## TSR3, 18S rRNA aminocarboxypropyltransferase, Saccharomyces cerevisiae [Q12094]

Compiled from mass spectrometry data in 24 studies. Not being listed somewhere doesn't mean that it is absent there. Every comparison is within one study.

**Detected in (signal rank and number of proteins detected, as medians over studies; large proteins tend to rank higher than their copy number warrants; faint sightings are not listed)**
- cultured cells [rank 2100 of 4000 (20 studies, middle half 1900 to 2500)]

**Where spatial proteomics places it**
- cytosol [yeast cells]

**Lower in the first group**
- tunicamycin (4 h) vs untreated — wild-type Saccharomyces cerevisiae cells grown in SCD medium — 1.7x (n=4)
- oleate vs glucose as carbon source — whole cells of Saccharomyces cerevisiae strain BY4741 — 2x (n=4)

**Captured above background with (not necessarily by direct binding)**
- FLAG-tagged Jlp2 pull-down vs HA-tagged Jlp2 control — anti-FLAG pull-downs from Saccharomyces cerevisiae cells — 15x (n=4)

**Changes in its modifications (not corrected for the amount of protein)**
- S286 phosphorylation (Q12094): starvation vs exponential growth — Saccharomyces cerevisiae BY4741 cells — 3.3x lower (n=2)
- S289 phosphorylation (Q12094): starvation vs exponential growth — Saccharomyces cerevisiae BY4741 cells — 3x lower (n=2)